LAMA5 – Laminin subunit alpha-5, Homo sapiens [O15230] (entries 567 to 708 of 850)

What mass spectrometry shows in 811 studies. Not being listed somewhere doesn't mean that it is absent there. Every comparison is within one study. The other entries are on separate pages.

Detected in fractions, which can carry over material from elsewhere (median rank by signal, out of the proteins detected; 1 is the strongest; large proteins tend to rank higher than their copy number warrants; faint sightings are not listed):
induced pluripotent stem cells, culture medium: #290 of 1600 (1 study)
nasal epithelial cells, mucus: #470 of 4000 (1 study)
endometrial tumor, extracellular vesicles: #230 of 900 (1 study)
16HBE14o- cells, extracellular vesicles: #220 of 830 (1 study)
MIA PaCa-2 cells, culture medium: #250 of 1100 (1 study)
angular gyrus, sarkosyl-insoluble fraction: #670 of 7500 (1 study)
MIHA cells, extracellular vesicles: #330 of 1800 (1 study)
aortic valve, core matrisome extract: #210 of 740 (1 study)
cingulate gyrus, sarkosyl-insoluble fraction: #260 of 1100 (1 study)
cerebrospinal fluid, extracellular vesicles: #300 of 1300 (1 study)
HCT116 cells, extracellular vesicles: #360 of 1800 (1 study)
mesenchymal stromal cells, extracellular vesicles: #400 of 2200 (1 study)
kidney organoids, extracellular matrix: #540 of 3500 (1 study)
amniotic fluid, extracellular vesicles: #520 of 3400 (3 studies, 430 to 840)
engineered vascular tissue, ECM-enriched extract (guanidine): #820 of 7800 (1 study)
HCT116 cells, culture medium: #460 of 2400 (2 studies, 380 to 540)
HEK293T cells, microsomes: #710 of 5600 (1 study)
NCI-H358 tumoroids, extracellular matrix extract: #490 of 2500 (1 study)
LoVo cells, culture medium: #460 of 2100 (1 study)
stem cells from human exfoliated deciduous teeth, culture medium: #460 of 2100 (1 study)
A549 cells, late endosomes (Homo sapiens with Influenza A virus): #860 of 7200 (1 study)
WI-26 fibroblasts, culture medium: #460 of 2000 (1 study)
MCF10A cells, extracellular vesicles: #410 of 1500 (2 studies, 210 to 620)
brain microvascular endothelial cells, culture medium: #470 of 1700 (1 study)
KM12L4a cells, culture medium: #600 of 2700 (1 study)
virions (Zaire ebolavirus with Homo sapiens): #670 of 3300 (1 study)
iPSC-derived cardiac fibroblast matrix, decellularized extracellular matrix: #890 of 5700 (1 study)
dental pulp stem cells, culture medium: #560 of 2300 (1 study)
pancreatic cancer cell lines, nucleus: #630 of 2800 (1 study)
iPSC-derived astrocytes, extracellular vesicles (Homo sapiens with JC polyomavirus): #720 of 3600 (1 study)
iPSC-derived astrocytes, extracellular vesicles: #790 of 3600 (1 study)
vascular smooth muscle cells, extracellular vesicles: #630 of 2300 (2 studies, 140 to 1100)
liver, low-speed pellet: #800 of 3600 (1 study)
SH-SY5Y cells, mitochondria: #880 of 3000 (1 study)
PC-3 cells, membranes: #1300 of 4600 (1 study)
glioblastoma cells, mitochondria-associated membranes: #1600 of 7500 (1 study)

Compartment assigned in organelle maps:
endoplasmic reticulum (UniProt gives secreted and extracellular space): HEK293 cells, iNeurons, CFBE41o- cells, A549 cells

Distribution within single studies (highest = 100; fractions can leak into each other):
biliary tract cancer cell lines 100, autonomic ganglia cancer cell lines 98, thyroid cancer cells 94, ovary cancer cell lines 74, down to haematopoietic and lymphoid cancer cell lines 15
PC-3 cells 100, ABC-1 cells 3
HCC1569 cells 100, HCC1937 cells 60, HCC70 cells 56, BT-549 cells 53, down to LCC2 cells 40
CAL-51 cells 100, BT-20 cells 71, T47D cells 70, MDA-MB-157 cells 63, down to HCC38 cells 43
induced pluripotent stem cells 100, embryoid bodies 19, foreskin fibroblasts 16
induced pluripotent stem cells 100, HT-29 cells 29, RKO cells 16
embryonic stem cells 100, embryoid bodies 88, foreskin fibroblasts 56
embryonic stem cells 100, embryoid bodies 85, foreskin fibroblasts 41
SU.86.86 cells 100, KYSE-270 cells 75, COR-L24 cells 21, TT cells 1
lung alveoli 100, mature scar 27, fibroblastic foci 10
SK-N-AS cells 100, CAL-33 cells 98, Jurkat cells 27, HEK293T cells 14
skull 100, pelvis 48, vertebra 46
HepG2 cells 100, HuH-6 cells 74, SNU-182 cells 62, Hep3B cells 59, down to SNU-387 cells 1
NCI-H2030 cells 100, A431 cells 41, SK-MEL-2 cells 41, MCF7 cells 34, down to NCI-H1975 cells 13
Panc 10.05 cells 100, SW1990 cells 87, PANC-1 cells 53, HPAC cells 44, down to MIA PaCa-2 cells 6
HepG2 cells 100, A549 cells 30, MCF7 cells 3, U2OS cells 2, down to Jurkat cells 1
HepG2 cells 100, Huh-6 cells 74, SNU-182 cells 62, Hep3B cells 59, down to SNU-387 cells 1
NCI-H1437 cells culture medium 100, NCI-H1975 cells culture medium 22, NCI-H23 cells culture medium 5
NBL-S cells 100, SH-SY5Y cells 48
OVSAHO cells 100, KURAMOCHI cells 50, IGROV1 cells 22, ES-2 cells 19, down to JHOC-5 cells 3
gastric tumor stroma 100, gastric tumor tissue immune cells 18, gastric tumor tissue 5
fractions of DiFi cells: heavy extracellular vesicles 100, non-vesicular fraction 84, extracellular vesicles 2
fractions of HEK293T cells: REEP5-positive ER membrane vesicles 100, microsomes 51, whole 39
fractions of aorta: whole extract 100, anion exchange late peak 58, anion exchange early peak 37
fractions of MDA-MB-231 cells: small extracellular vesicles 100, large extracellular vesicles 99, motile vesicles 9, blebbisomes 6

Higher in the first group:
gefitinib (48 h) vs untreated, both with control siRNA, in human A431 epidermoid carcinoma cells: 1.5-fold (n=3)
dexamethasone (1 µM, 48 h) vs untreated, in human A549 lung adenocarcinoma cells: 1.6-fold (n=4)
osteogenic induction for 14 days vs growth medium (day 0), mock control cells, in human ASC/TERT1 adipose-derived mesenchymal stem cells carrying an empty vector: 9.1-fold (n=3)
3D culture vs 2D culture, in human C3A hepatocellular carcinoma cells: 4.3-fold (n=3)
doxycycline-induced EWSR1-FLI1 knockdown vs untreated, in human EW-7 Ewing sarcoma cells with doxycycline-inducible EWSR1-FLI1 shRNA: 1.6-fold (n=3)
differentiated glioma cells vs glioma stem-like cells, in conditioned medium of patient-derived human glioblastoma cell lines MGG4, MGG6 and MGG8: 4.1-fold (n=3)
hydrocortisone (2.75 µM, 48 h) vs vehicle, in human H1944 lung adenocarcinoma cells grown after hormone deprivation: 1.6-fold (n=3)
chloroquine vs untreated, in human Hap1 cells: 2-fold (n=2)
TGFB1 (10 ng/mL, 48 h) vs untreated, in human HCCLM3 hepatocellular carcinoma cells: 1.7-fold (n=3)
auxin-induced UPF1 depletion (12 h) vs DMSO, in human HCT116 cells with auxin-inducible degron-tagged UPF1: 2.1-fold (n=3)
auxin-induced UPF1 depletion (15 h) vs DMSO, in human HCT116 cells with auxin-inducible degron-tagged UPF1: 3-fold (n=5)
auxin-induced UPF1 depletion (18 h) vs DMSO, in human HCT116 cells with auxin-inducible degron-tagged UPF1: 3.1-fold (n=5)
auxin-induced UPF1 depletion (24 h) vs DMSO, in human HCT116 cells with auxin-inducible degron-tagged UPF1: 2-fold (n=4)
ATPAF1, ATPAF2 and FMC1 triple knockout vs wild type, in mitoplasts from human HEK293 cells: 1.6-fold (n=2)
chronic heat stress 39 °C for 4 days vs 37 °C, wild type, in human HEK293T cells: 2-fold (n=3)
chronic heat stress 39 °C for 4 days vs 37 °C, Hsp90α knockout, in human HEK293T cells: 1.7-fold (n=3)
chronic heat stress 39 °C for 4 days vs 37 °C, Hsp90β knockout, in human HEK293T cells: 1.7-fold (n=3)
LYSET knockout vs wild type, in lysosomes purified from human HEK293T cells: 3.6-fold (n=3)
PHD2 and GSTP1 double knockout vs control, in human HT29 colorectal cancer cells: 3.7-fold (n=3)
10 mM FAC vs untreated, in human Huh7 hepatoma cells: 1.7-fold (n=4)
10 mM FAC with copper vs untreated, in human Huh7 hepatoma cells: 1.7-fold (n=4)
Inflachromene (5 days) vs untreated, in proliferative early-passage human IMR90 lung fibroblasts: 2-fold (n=3)
serum starvation (0.01% FBS, 1 day) vs complete medium, in proliferative early-passage human IMR90 lung fibroblasts: 2.5-fold (n=3)
induced hepatocytes vs iPSCs, both control, in induced hepatocytes differentiated from human iPSCs in culture vs human induced pluripotent stem cells: 2-fold (n=5)
day 1 vs day 0 of neuronal differentiation, in H9 human embryonic stem cells differentiating into induced neurons by NGN2 induction: 1.4-fold (n=2)
day 2 vs day 0 of neuronal differentiation, in H9 human embryonic stem cells differentiating into induced neurons by NGN2 induction: 1.4-fold (n=2)
day 4 vs day 0 of neuronal differentiation, in H9 human embryonic stem cells differentiating into induced neurons by NGN2 induction: 2.4-fold (n=2)
day 6 vs day 0 of neuronal differentiation, in H9 human embryonic stem cells differentiating into induced neurons by NGN2 induction: 2.2-fold (n=2); this study has 3 more such comparisons
day 60 vs day 5 of maturation, wild type, in human iPSC-derived cardiomyocytes: 3.9-fold (n=3)
day 60 vs day 5 of maturation, cTnC D65A mutant, in human iPSC-derived cardiomyocytes: 7.4-fold (n=3)
iPSC-derived endothelial cells (day 21) vs undifferentiated iPSCs, in human iPSC-derived endothelial cells vs human induced pluripotent stem cells: 2.1-fold (n=3)
day 17 of differentiation vs day 0, in human induced pluripotent stem cells differentiated into keratinocytes in culture: 3.5-fold (n=5)
day 3 of neuronal differentiation vs undifferentiated iPSCs, in human KOLF2.1J iPSCs differentiated into neurons in culture: 1.8-fold (n=5)
day 7 of neuronal differentiation vs undifferentiated iPSCs, in human KOLF2.1J iPSCs differentiated into neurons in culture: 6.1-fold (n=5)
day 10 of neuronal differentiation vs undifferentiated iPSCs, in human KOLF2.1J iPSCs differentiated into neurons in culture: 3.3-fold (n=5)
day 14 of neuronal differentiation vs undifferentiated iPSCs, in human KOLF2.1J iPSCs differentiated into neurons in culture: 2.2-fold (n=5)
day 5 vs day 3 of doxycycline-induced NGN3 differentiation, in human NGN3-inducible iPSC-derived neurons (NGN3m line) differentiated in culture: 3.2-fold (n=3)
day 4 of differentiation vs day 0 iPSCs, in human Ff-I01 iPSCs differentiated into hepatocyte-like cells in 2D culture: 1.7-fold (n=2)
day 7 of differentiation vs day 0 iPSCs, in human Ff-I01 iPSCs differentiated into hepatocyte-like cells in 2D culture: 2.5-fold (n=3)
day 9 of differentiation vs day 0 iPSCs, in human Ff-I01 iPSCs differentiated into hepatocyte-like cells in 2D culture: 2.4-fold (n=3)
day 11 of differentiation vs day 0 iPSCs, in human Ff-I01 iPSCs differentiated into hepatocyte-like cells in 2D culture: 4.3-fold (n=3); this study has 3 more such comparisons
pitavastatin (24 h) vs DMSO, in BRAF-inhibitor resistant cells, in human K029A melanoma cells: 2-fold (n=3)
chronic BRAF-inhibitor resistant vs parental, both DMSO-treated, in human K029A melanoma cells: 5.6-fold (n=3)
pitavastatin (24 h) vs DMSO, in LacZ-expressing cells, in chronically BRAF-inhibitor adapted human K029A melanoma cells: 1.5-fold (n=3)
MYLIP knockdown vs non-targeting control, in lysosomes isolated by Lyso-IP from human K562 CRISPRi cells (total lysosomal extract): 1.4-fold (n=3)
polyomavirus BK nephropathy vs stable graft function control, in formalin-fixed paraffin-embedded kidney transplant biopsies from patients: 4.3-fold (n=5, technical repeats)
TGF-β1 (72 h) vs untreated, in culture medium of human kidney PDGFRβ+ mesenchymal cells: 1.5-fold (n=3)
hepatocellular carcinoma tumor vs adjacent non-tumor tissue, in liver tissue from patients with hepatocellular carcinoma: 2.1-fold (n=124)
severe alcohol-related hepatitis vs healthy liver, in RIPA-soluble protein fraction of human liver tissue: 6.2-fold (n=11)
alcohol-related cirrhosis vs healthy liver, in RIPA-soluble protein fraction of human liver tissue: 3.7-fold (n=11)
severe alcohol-related hepatitis vs healthy liver, in RIPA-insoluble protein fraction of human liver tissue: 6-fold (n=11)
10 nM R1881 vs ethanol vehicle, in human LNCaP cells grown in charcoal-stripped serum medium: 1.6-fold (n=3)
TGF-β1 (10 days) vs untreated, in human MCF10A cells: 2.2-fold (n=2)
co-culture with neural progenitor cells vs spheroids alone, in human MCF-7 breast cancer cells FACS-sorted from 3D spheroids: 1.3-fold (n=4)
cisplatin-resistant vs cisplatin-sensitive, in human MDA-MB-231 triple-negative breast cancer cells: 1.7-fold (n=3)
palbociclib (7 days) vs DMSO, in serum-containing medium, in human MDA-MB-231 breast cancer cells: 2.7-fold (n=2)
palbociclib (7 days) vs DMSO, serum-free medium for the last 24 h, in human MDA-MB-231 breast cancer cells: 1.5-fold (n=3)
IGF1 supplementation vs none, day 3 of differentiation, in primary human myotubes differentiated in culture from skeletal muscle myoblasts in serum-free medium: 2.6-fold (n=4)
IGF1 supplementation vs none, day 5 of differentiation, in primary human myotubes differentiated in culture from skeletal muscle myoblasts in serum-free medium: 2.9-fold (n=4)
IGF1 supplementation vs none, day 7 of differentiation, in primary human myotubes differentiated in culture from skeletal muscle myoblasts in serum-free medium: 2.7-fold (n=4)
IGF1 supplementation vs none, day 9 of differentiation, in primary human myotubes differentiated in culture from skeletal muscle myoblasts in serum-free medium: 2.5-fold (n=4); this study has 2 more such comparisons
HPV8-E7 wild type vs empty vector, in culture supernatant of human N/TERT keratinocytes grown on fibronectin: 1.5-fold (n=6)
BCL2 inhibitor (72 h) vs DMSO, in human high-grade serous ovarian cancer cells: 1.6-fold (n=3)
RMC-7977 (24 h) vs DMSO, in human PANC-1 pancreatic cancer cells: 1.6-fold (n=3)
RMC-7977 (168 h) vs DMSO, in human PANC-1 pancreatic cancer cells: 3.1-fold (n=3)
day 59 duct-like organoids vs day 13 pancreatic progenitors, in pancreatic cells differentiated in vitro from human embryonic stem cell line HUES8: 2.5-fold (n=3)
day 3 vs day 0 of neuronal induction, 3D culture, in human ReNcell neural stem cells differentiated into neurons: 1.6-fold (n=2)
KSFM vs MEM culture medium in RWPE-1 cells, in human RWPE-1 benign prostate epithelial cells: 2.3-fold (n=3)
differentiated vs undifferentiated, wild type, in human SH-SY5Y neuroblastoma cells: 2.9-fold (n=3)
heterozygous USP7 knockout vs wild type, undifferentiated, in human SH-SY5Y neuroblastoma cells: 3.3-fold (n=3)
FT671 vs DMSO, undifferentiated, in human SH-SY5Y neuroblastoma cells: 3.2-fold (n=3)
retinoic acid in 10% FBS for 6 days vs undifferentiated, in human SH-SY5Y neuroblastoma cells: 5.4-fold (n=3)
retinoic acid then retinoic acid plus TPA in 10% FBS for 6 days vs undifferentiated, in human SH-SY5Y neuroblastoma cells: 4.5-fold (n=3)
retinoic acid in 3% FBS for 6 days vs undifferentiated, in human SH-SY5Y neuroblastoma cells: 3.3-fold (n=3)
retinoic acid then retinoic acid plus TPA in 3% FBS for 6 days vs undifferentiated, in human SH-SY5Y neuroblastoma cells: 4.1-fold (n=3)
differentiation for 10 days vs undifferentiated, wild type, in human SH-SY5Y neuroblastoma cells: 2.2-fold (n=3)
leiomyosarcoma vs undifferentiated pleomorphic sarcoma, in formalin-fixed paraffin-embedded soft tissue sarcoma tumours from patients: 1.8-fold (n=10)
300 nM violacein (24 h) vs DMSO vehicle, in human T24 bladder cancer cells: 1.7-fold (n=5)
semantic dementia vs non-demented controls, in laser-microdissected grey matter of temporal cortex from human post-mortem brain: 1.7-fold (n=22)
2% DMSO vs N2B27 medium without DMSO, in human naive pluripotent stem cells differentiated in 2D culture toward trophectoderm: 2.2-fold